DNA mismatch repair protein (msh6), Danio rerio

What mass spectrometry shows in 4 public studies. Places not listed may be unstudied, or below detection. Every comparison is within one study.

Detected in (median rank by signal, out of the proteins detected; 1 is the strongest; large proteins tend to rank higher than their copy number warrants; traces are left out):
- sperm [#190 of 4700 (1 study)]
- PAC2 cells [#1600 of 6400 (1 study)]
- ventricle [#1600 of 5000 (1 study)]
- atrium [#1700 of 5300 (1 study)]
- larval trunk [#4400 of 6800 (1 study)]

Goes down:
- zebrafish PAC2 embryonic cell line cultured cells | day 14 (stationary phase) vs day 8 (exponential phase) | 2.4x (n=4)
- zebrafish PAC2 embryonic cell line cultured cells | day 28 (late stationary phase) vs day 4 (early exponential phase) | 5.8x (n=3)
- zebrafish PAC2 embryonic cell line cultured cells | day 18 (early stationary phase) vs day 7 (mid-exponential phase) | 4.7x (n=3)